# CAR 14:0;OH

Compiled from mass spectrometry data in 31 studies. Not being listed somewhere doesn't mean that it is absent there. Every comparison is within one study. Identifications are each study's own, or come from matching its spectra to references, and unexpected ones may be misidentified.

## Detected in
* blood plasma (Homo sapiens) | 4 studies
* liver (Mus musculus) | 4 studies
* blood serum (Mus musculus) | 2 studies
* glioma neurospheres (Homo sapiens) | 1 study
* blood (Homo sapiens) | 1 study
* GSC 8-11 cells (Homo sapiens) | 1 study
* skeletal muscle (Homo sapiens) | 1 study
* muscle (Homo sapiens) | 1 study
* feces (Homo sapiens) | 1 study
* neutrophils (Homo sapiens) | 1 study
* left ventricle (Homo sapiens) | 1 study
* liver (Macaca fascicularis) | 1 study
* hepatic portal vein serum (Macaca fascicularis) | 1 study
* brain (Mus musculus) | 1 study
* CD8 T cells (Mus musculus) | 1 study
* soleus muscle (Mus musculus) | 1 study
* blood plasma (Mus musculus) | 1 study
* quadriceps muscle (Mus musculus) | 1 study
* bone marrow (Mus musculus) | 1 study
* colon (Mus musculus) | 1 study
* spleen (Mus musculus) | 1 study
* intestinal epithelial cells (Mus musculus) | 1 study
* peripheral blood mononuclear cells (Mus musculus) | 1 study
* spleen macrophages (Mus musculus) | 1 study
* liver macrophages (Mus musculus) | 1 study
* kidney (Mus musculus) | 1 study
* intestine (Rattus norvegicus) | 1 study
* heart (Rattus norvegicus) | 1 study

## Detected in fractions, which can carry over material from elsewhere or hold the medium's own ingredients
* skeletal muscle, mitochondria (Homo sapiens) | 1 study

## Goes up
* age 2 months vs birth [feces of infants and young children]: 4.1x (n=40)
* age 6 months vs birth [feces of infants and young children]: 1.7x (n=40)
* IDH1 knockdown vs no knockdown [glioma tumor neurospheres grown in culture]: 1.7x (n=5)
* high-fat high-sugar diet vs chow diet control [hepatic portal vein blood serum of aged male cynomolgus macaques]: 5.2x (n=3)
* Dars2 knockout vs control, both Dars2 fl/fl mice given tamoxifen [intestinal epithelial cells from the proximal small intestine of adult Dars2 fl/fl mice]: 5.5x (n=8)
* ndufs2-/- vs wild type [whole 7-day-old zebrafish larvae]: quantified only in ndufs2 mutant (n=3)
* 7 Gy irradiation vs not irradiated, both saline-infused [spleen of mice]: 1.8x (n=4)
* 8 Gy irradiation vs not irradiated, both saline-infused [spleen of mice]: 1.8x (n=4)
* 10 Gy irradiation vs not irradiated, both saline-infused [spleen of mice]: 1.7x (n=4)
* 11 Gy irradiation vs not irradiated, both saline-infused [spleen of mice]: 1.5x (n=4)
* dnPI3K transgene (homozygous) vs non-transgenic, females [ventricles of approximately 20-week-old female FVB/N mice]: 2.5x (n=11)
* dnPI3K transgene (heterozygous) vs non-transgenic, females [ventricles of approximately 20-week-old female FVB/N mice]: 2.8x (n=10)
* dnPI3K transgene (heterozygous) vs non-transgenic, males [ventricles of approximately 20-week-old male FVB/N mice]: 3.6x (n=10)

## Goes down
* dnPI3K transgene (homozygous) vs non-transgenic, males [atria of approximately 20-week-old male FVB/N mice]: 2.5x (n=7)
* caloric restriction vs no restriction [blood plasma of LDLR-/- mice fed a high-fat high-sucrose diet]: 2.5x (n=5)
* age 24 months vs birth [feces of infants and young children]: 9.7x (n=40)
* ACADM knockdown (shACADM6) vs scrambled shRNA [human GSC 8-11 glioblastoma stem-like cells]: 2.1x (n=4, technical repeats)